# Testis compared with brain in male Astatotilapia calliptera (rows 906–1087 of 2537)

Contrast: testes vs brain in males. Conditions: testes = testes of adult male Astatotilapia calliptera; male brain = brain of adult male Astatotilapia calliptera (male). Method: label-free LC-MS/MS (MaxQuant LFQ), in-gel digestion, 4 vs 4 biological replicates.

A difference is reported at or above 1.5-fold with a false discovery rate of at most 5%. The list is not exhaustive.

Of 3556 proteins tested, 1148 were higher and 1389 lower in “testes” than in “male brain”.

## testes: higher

| gene name | accession | description | factor | replicates agreeing |
| --- | --- | --- | --- | --- |
| psmd5 | ENSACLP00000041446.1 | proteasome 26S subunit, non-ATP | 4.6x | 4/4 |
| seh1l | ENSACLP00000013336.1 | SEH1-like (S. cerevisiae) | 4.6x | 4/4 |
| tes | ENSACLP00000018317.1 | testin LIM domain protein | 4.6x | 4/4 |
| ifi35 | ENSACLP00000033660.1 | interferon induced protein 35 | 4.5x | 4/4 |
| krt8 | ENSACLP00000016992.1 | keratin, type II cytoskeletal 8 | 4.5x | 4/4 |
| dpcd | ENSACLP00000027721.1 | protein DPCD-like | 4.5x | 4/4 |
| cthl | ENSACLP00000000982.1 | cystathionine gamma-lyase | 4.5x | 4/4 |
| nsun2 | ENSACLP00000021022.1 | NOP2/Sun RNA methyltransferas | 4.5x | 4/4 |
| sept10 | ENSACLP00000029015.1 | septin 10 | 4.5x | 4/4 |
| adar | ENSACLP00000028711.1 | adenosine deaminase RNA specifi | 4.5x | 4/4 |
| lama4 | ENSACLP00000028180.1 | laminin subunit alpha 4 | 4.5x | 4/4 |
| tln1 | ENSACLP00000027965.1 | talin 1 | 4.5x | 4/4 |
| tubg1 | ENSACLP00000005615.1 | tubulin gamma 1 | 4.5x | 4/4 |
| rpl10 | ENSACLP00000000654.1 | 60S ribosomal protein L10 | 4.4x | 4/4 |
| mthfd1b | ENSACLP00000005354.1 | methylenetetrahydrofolate d | 4.4x | 4/4 |
| si:ch211-107o10.3 | ENSACLP00000019936.1 | retinol dehydrogen | 4.4x | 4/4 |
| ENSACLP00000013463.1 | ENSACLP00000013463.1 | pancreatic alpha-amylase-like | 4.4x | 3/3 |
| ENSACLP00000004417.1 | ENSACLP00000004417.1 |  | 4.3x | 4/4 |
| b2m | ENSACLP00000021167.1 | beta-2-microglobulin | 4.3x | 4/4 |
| coasy | ENSACLP00000011105.1 | Coenzyme A synthase | 4.3x | 4/4 |
| EIF4G1 | ENSACLP00000021488.1 | eukaryotic translation initia | 4.2x | 4/4 |
| ak3 | ENSACLP00000032097.1 | adenylate kinase 3 | 4.2x | 4/4 |
| dpp9 | ENSACLP00000034099.1 | dipeptidyl peptidase 9-like | 4.2x | 4/4 |
| rbb4l | ENSACLP00000000117.1 | histone-binding protein RBBP7 | 4.2x | 4/4 |
| vapal | ENSACLP00000012146.1 | VAMP associated protein A | 4.2x | 4/4 |
| aldob | ENSACLP00000013678.1 | fructose-bisphosphate aldolase | 4.2x | 4/4 |
| bdh1 | ENSACLP00000040623.1 | 3-hydroxybutyrate dehydrogenase | 4.2x | 4/4 |
| msna | ENSACLP00000011167.1 | moesin | 4.2x | 4/4 |
| lman2 | ENSACLP00000026369.1 | lectin, mannose binding 2 | 4.2x | 4/4 |
| mcamb | ENSACLP00000029517.1 | melanoma cell adhesion molecu | 4.1x | 4/4 |
| tmed2 | ENSACLP00000036428.1 | transmembrane p24 trafficking p | 4.1x | 4/4 |
| anxa2b | ENSACLP00000037061.1 | annexin A2 | 4x | 4/4 |
| nucb2a | ENSACLP00000039697.1 | nucleobindin-2-like | 4x | 4/4 |
| agps | ENSACLP00000012460.1 | alkylglycerone phosphate synth | 4x | 4/4 |
| slc25a3b | ENSACLP00000031900.1 | solute carrier family 25 m | 4x | 4/4 |
| ctsd | ENSACLP00000008898.1 | cathepsin D | 4x | 4/4 |
| sec61b | ENSACLP00000010870.1 | SEC61 translocon beta subunit | 4x | 4/4 |
| galcb | ENSACLP00000011717.1 | galactosylceramidase b | 4x | 4/4 |
| ENSACLP00000030493.1 | ENSACLP00000030493.1 |  | 4x | 4/4 |
| MYG1 | ENSACLP00000026607.1 | chromosome 5 C12orf10 homolog | 4x | 4/4 |
| snx5 | ENSACLP00000037625.1 | sorting nexin 5 | 4x | 4/4 |
| dad1 | ENSACLP00000031367.1 | defender against cell death 1 | 4x | 4/4 |
| ENSACLP00000018275.1 | ENSACLP00000018275.1 |  | 4x | 4/4 |
| hsc70 | ENSACLP00000000340.1 | heat shock cognate 71 kDa prot | 4x | 4/4 |
| bpnt1 | ENSACLP00000037449.1 | 3(2), 5-bisphosphate nucle | 3.9x | 4/4 |

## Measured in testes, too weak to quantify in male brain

| id | accession | protein | replicates detected |
| --- | --- | --- | --- |
| ponzr1 | ENSACLP00000008899.1 | placenta-specific gene 8 prot | 4/4 |
| CASP6 | ENSACLP00000032744.1 | caspase-6-like | 4/4 |
| plbd1 | ENSACLP00000022737.1 | phospholipase B-like 1 | 4/4 |
| wdr12 | ENSACLP00000036936.1 | WD repeat domain 12 | 4/4 |
| ARSB | ENSACLP00000038930.1 | arylsulfatase B | 4/4 |
| ENSACLP00000031448.1 | ENSACLP00000031448.1 |  | 4/4 |
| ube2g2 | ENSACLP00000015132.1 | ubiquitin conjugating enzyme | 4/4 |
| atp6ap1b | ENSACLP00000025467.1 | V-type proton ATPase subunit | 4/4 |
| pdlim1 | ENSACLP00000029599.1 | PDZ and LIM domain 1 | 4/4 |
| atp6v0a1a | ENSACLP00000004804.1 | V-type proton ATPase 116 kDa | 4/4 |
| XPO5 | ENSACLP00000017197.1 | exportin 5 | 4/4 |
| arhgap10 | ENSACLP00000038012.1 | Rho GTPase activating protei | 4/4 |
| mns1 | ENSACLP00000005178.1 | meiosis specific nuclear structu | 4/4 |
| fubp3 | ENSACLP00000017324.1 | far upstream element (FUSE) bin | 4/4 |
| ak9 | ENSACLP00000024078.1 | adenylate kinase 9 | 4/4 |
| tgfbr3 | ENSACLP00000038864.1 | transforming growth factor b | 4/4 |
| esyt2a | ENSACLP00000000574.1 | extended synaptotagmin-2-A-like | 4/4 |
| cd2ap | ENSACLP00000014780.1 | CD2 associated protein | 4/4 |
| eif3ea | ENSACLP00000035220.1 | eukaryotic translation initi | 4/4 |
| jagn1b | ENSACLP00000035200.1 | protein jagunal homolog 1-B | 4/4 |
| rbp2a | ENSACLP00000018836.1 | retinol binding protein 2 | 4/4 |
| dnah12 | ENSACLP00000037609.1 | dynein, axonemal, heavy chain | 4/4 |
| pxnb | ENSACLP00000030890.1 | paxillin-like | 4/4 |
| hadhaa | ENSACLP00000040345.1 | hydroxyacyl-CoA dehydrogenas | 4/4 |
| igf2bp2a | ENSACLP00000023194.1 | insulin like growth factor | 4/4 |
| prmt3 | ENSACLP00000002699.1 | protein arginine methyltransfer | 4/4 |
| ENSACLP00000006663.1 | ENSACLP00000006663.1 | lysozyme C-like | 4/4 |
| ift22 | ENSACLP00000021896.1 | intraflagellar transport 22 | 4/4 |
| org | ENSACLP00000033977.1 | oogenesis-related gene | 4/4 |
| ankrd40 | ENSACLP00000003675.1 | ankyrin repeat domain 40 | 4/4 |
| serpinh1b | ENSACLP00000035823.1 | serpin H1-like | 4/4 |
| golga2 | ENSACLP00000016495.1 | golgin A2 | 4/4 |
| toe1 | ENSACLP00000031616.1 | target of EGR1, exonuclease | 4/4 |
| ENSACLP00000006049.1 | ENSACLP00000006049.1 |  | 4/4 |
| man2b1 | ENSACLP00000014767.1 | mannosidase, alpha, class 2B, | 4/4 |
| prcp | ENSACLP00000034716.1 | prolylcarboxypeptidase | 4/4 |
| adgb | ENSACLP00000026455.1 | androglobin | 4/4 |
| ENSACLP00000016950.1 | ENSACLP00000016950.1 | ATPase family AAA domain-containing protein 2-like | 4/4 |
| ppp4r2b | ENSACLP00000034145.1 | protein phosphatase 4 regulat | 4/4 |
| galns | ENSACLP00000037064.1 | galactosamine (N-acetyl)-6-sul | 4/4 |
| bin2b | ENSACLP00000036364.1 | bridging integrator 2-like | 4/4 |
| nubp1 | ENSACLP00000014570.1 | nucleotide binding protein 1 | 4/4 |
| fbxo36b | ENSACLP00000013979.1 | F-box only protein 36-like | 4/4 |
| fen1 | ENSACLP00000028619.1 | flap structure-specific endonuc | 4/4 |
| nudcd3 | ENSACLP00000022171.1 | NudC domain containing 3 | 4/4 |
| ENSACLP00000015628.1 | ENSACLP00000015628.1 | RNA-binding protein 4B-like | 4/4 |

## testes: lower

| gene or accession | accession | protein | factor | replicates agreeing |
| --- | --- | --- | --- | --- |
| gnai2a | ENSACLP00000035797.1 | guanine nucleotide binding pro | 5.8x | 4/4 |
| ces3 | ENSACLP00000001681.1 | carboxylesterase 5A-like | 5.8x | 4/4 |
| gapdhs | ENSACLP00000031504.1 | glyceraldehyde-3-phosphate d | 5.8x | 4/4 |
| GABARAPL2 | ENSACLP00000038065.1 | gamma-aminobutyric acid rec | 5.8x | 4/4 |
| igsf8 | ENSACLP00000027360.1 | immunoglobulin superfamily member | 5.8x | 2/2 |
| TOM1L2 | ENSACLP00000041536.1 | target of myb1 like 2 membrane | 5.7x | 4/4 |
| pygmb | ENSACLP00000011059.1 | glycogen phosphorylase, muscle for | 5.7x | 4/4 |
| ENSACLP00000034880.1 | ENSACLP00000034880.1 | band 4.1-like protein 1 | 5.6x | 2/2 |
| DYNLT3 | ENSACLP00000012819.1 | dynein light chain Tctex-typ | 5.6x | 4/4 |
| hk1 | ENSACLP00000012219.1 | hexokinase 1 | 5.6x | 4/4 |
| ap2m1a | ENSACLP00000009309.1 | adaptor related protein comp | 5.6x | 4/4 |
| pafah1b2 | ENSACLP00000016932.1 | platelet-activating factor | 5.5x | 4/4 |
| mtx3 | ENSACLP00000005467.1 | metaxin 3 | 5.5x | 3/3 |
| ldha | ENSACLP00000001893.1 | L-lactate dehydrogenase A chain | 5.5x | 4/4 |
| mpc1 | ENSACLP00000012094.1 | mitochondrial pyruvate carrier 1 | 5.5x | 4/4 |
| scamp3 | ENSACLP00000014172.1 | secretory carrier membrane pr | 5.4x | 3/3 |
| tubb2 | ENSACLP00000031865.1 | tubulin beta-2A chain-like | 5.4x | 4/4 |
| vps51 | ENSACLP00000014256.1 | VPS51 subunit of GARP complex | 5.3x | 2/2 |
| scinla | ENSACLP00000039452.1 | scinderin like a | 5.3x | 4/4 |
| mpc2 | ENSACLP00000003987.1 | mitochondrial pyruvate carrier | 5.3x | 4/4 |
| pgm1 | ENSACLP00000002311.1 | phosphoglucomutase 1 | 5.2x | 4/4 |
| camkk1a | ENSACLP00000037824.1 | calcium/calmodulin dependent p | 5.2x | 4/4 |
| nt5dc1 | ENSACLP00000028775.1 | 5-nucleotidase domain contai | 5.2x | 4/4 |
| ENSACLP00000027344.1 | ENSACLP00000027344.1 | alpha-2-macroglobulin-like | 5.2x | 4/4 |
| opa1 | ENSACLP00000000498.1 | OPA1 mitochondrial dynamin lik | 5.1x | 4/4 |
| myo6a | ENSACLP00000017641.1 | myosin VIa | 5.1x | 3/3 |
| RPS6KA1 | ENSACLP00000022995.1 | ribosomal protein S6 kinase | 5.1x | 4/4 |
| capn1a | ENSACLP00000037897.1 | calpain-1 catalytic subunit-lik | 5.1x | 4/4 |
| cp | ENSACLP00000039461.1 | ceruloplasmin-like | 5.1x | 4/4 |
| dhrs11a | ENSACLP00000009289.1 | dehydrogenase/reductase 11 | 5x | 4/4 |
| nt5dc3 | ENSACLP00000006882.1 | 5-nucleotidase domain-contai | 5x | 4/4 |
| VDAC2 | ENSACLP00000010383.1 | voltage-dependent anion-select | 5x | 4/4 |
| ENSACLP00000029112.1 | ENSACLP00000029112.1 |  | 5x | 2/2 |
| mgst3a | ENSACLP00000020320.1 | microsomal glutathione S-tra | 4.9x | 4/4 |
| ppp3ccb | ENSACLP00000015669.1 | serine/threonine-protein phos | 4.9x | 4/4 |
| ap2s1 | ENSACLP00000025920.1 | adaptor related protein compl | 4.9x | 4/4 |
| slc27a4 | ENSACLP00000032552.1 | solute carrier family 27 mem | 4.8x | 4/4 |
| vdac1 | ENSACLP00000020688.1 | voltage dependent anion chann | 4.8x | 4/4 |
| ENSACLP00000029768.1 | ENSACLP00000029768.1 | peptidylprolyl isomerase A | 4.8x | 4/4 |
| eml2 | ENSACLP00000027072.1 | echinoderm microtubule-associate | 4.7x | 4/4 |
| cox5b2 | ENSACLP00000030962.1 | cytochrome c oxidase subunit 5B | 4.7x | 4/4 |
| ENSACLP00000002089.1 | ENSACLP00000002089.1 | treacle protein-like | 4.6x | 4/4 |
| anxa13 | ENSACLP00000012366.1 | annexin A13-like | 4.6x | 4/4 |
| pdxp | ENSACLP00000018584.1 | pyridoxal phosphatase | 4.6x | 4/4 |
| ENSACLP00000010167.1 | ENSACLP00000010167.1 | peptidyl-prolyl cis-trans isomerase FKBP1A-like | 4.5x | 4/4 |
| aldocb | ENSACLP00000032126.1 | aldolase, fructose-bisphosph | 4.5x | 4/4 |

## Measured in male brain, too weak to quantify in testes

| gene | accession | name | replicates detected |
| --- | --- | --- | --- |
| pcsk1 | ENSACLP00000018387.1 | proprotein convertase subtilis | 4/4 |
| prune2 | ENSACLP00000001282.1 | protein prune homolog 2-like | 4/4 |
| MDGA2 | ENSACLP00000000795.1 | MAM domain containing glycosylp | 4/4 |
| ENSACLP00000008823.1 | ENSACLP00000008823.1 |  | 4/4 |
| si:ch211-215c18.3 | ENSACLP00000021232.1 |  | 4/4 |
| SIPA1 | ENSACLP00000022673.1 | signal-induced proliferation-a | 4/4 |
| clvs2 | ENSACLP00000004952.1 | clavesin 2 | 4/4 |
| mal2 | ENSACLP00000019929.1 | mal, T cell differentiation prote | 4/4 |
| cttnbp2 | ENSACLP00000019404.1 | cortactin binding protein 2 | 4/4 |
| nlgn2a | ENSACLP00000027278.1 | neuroligin 2 | 4/4 |
| astn1 | ENSACLP00000006402.1 | astrotactin 1 | 4/4 |
| ENSACLP00000013396.1 | ENSACLP00000013396.1 |  | 4/4 |
| sez6l2 | ENSACLP00000009744.1 | seizure related 6 homolog like | 4/4 |
| scn2b | ENSACLP00000007048.1 | sodium voltage-gated channel b | 4/4 |
| gng2 | ENSACLP00000003562.1 | G protein subunit gamma 2 | 4/4 |
| cpne4b | ENSACLP00000030732.1 | copine 4 | 4/4 |
| slc22a23 | ENSACLP00000031481.1 | solute carrier family 22 me | 4/4 |
| ENSACLP00000004784.1 | ENSACLP00000004784.1 | calcium/calmodulin-dependent protein kinase type | 4/4 |
| gad1a | ENSACLP00000014799.1 | glutamate decarboxylase 1 | 4/4 |
| slc8a4a | ENSACLP00000014182.1 | sodium/calcium exchanger 1- | 4/4 |
| ca4a | ENSACLP00000008603.1 | carbonic anhydrase 4-like | 4/4 |
| ADAM23 | ENSACLP00000012145.1 | ADAM metallopeptidase domain | 4/4 |
| gucy1b1 | ENSACLP00000029545.1 | guanylate cyclase 1 soluble | 4/4 |
| cplx2l | ENSACLP00000001212.1 | complexin-1-like | 4/4 |
| rab6ba | ENSACLP00000037128.1 | ras-related protein Rab-6B | 4/4 |
| coro2bb | ENSACLP00000021160.1 | coronin 2B | 4/4 |
| ANK2 | ENSACLP00000013828.1 | ankyrin 2 | 4/4 |
| sbf1 | ENSACLP00000019050.1 | SET binding factor 1 | 4/4 |
| ENSACLP00000004351.1 | ENSACLP00000004351.1 | golgin subfamily B member 1-like | 4/4 |
| si:dkeyp-27e10.3 | ENSACLP00000008639.1 | si:dkeyp-27e10.3 | 4/4 |
| SRCIN1 | ENSACLP00000032534.1 | SRC kinase signaling inhibitor | 4/4 |
| cnr1 | ENSACLP00000037218.1 | cannabinoid receptor 1 | 4/4 |
| HDGFL3 | ENSACLP00000000046.1 | HDGF like 3 | 4/4 |
| nlgn2b | ENSACLP00000012347.1 | neuroligin-2-like | 4/4 |
| gpr158a | ENSACLP00000012393.1 | G protein-coupled receptor 1 | 4/4 |
| si:ch211-106a19.1 | ENSACLP00000037293.1 |  | 4/4 |
| rhoaa | ENSACLP00000012848.1 | ras homolog gene family, membe | 4/4 |
| si:ch73-206p6.1 | ENSACLP00000040722.1 | phospholipid scrambla | 4/4 |
| zgc:92912 | ENSACLP00000035872.1 |  | 4/4 |
| trim3a | ENSACLP00000037104.1 | tripartite motif-containing pro | 4/4 |
| lgi2a | ENSACLP00000000624.1 | leucine rich repeat LGI family | 4/4 |
| SLC4A7 | ENSACLP00000013480.1 | solute carrier family 4 membe | 4/4 |
| gap43 | ENSACLP00000015826.1 | neuromodulin-like | 4/4 |
| gpc1b | ENSACLP00000040348.1 | glypican-1-like | 4/4 |
| btbd17b | ENSACLP00000037002.1 | BTB/POZ domain-containing pro | 4/4 |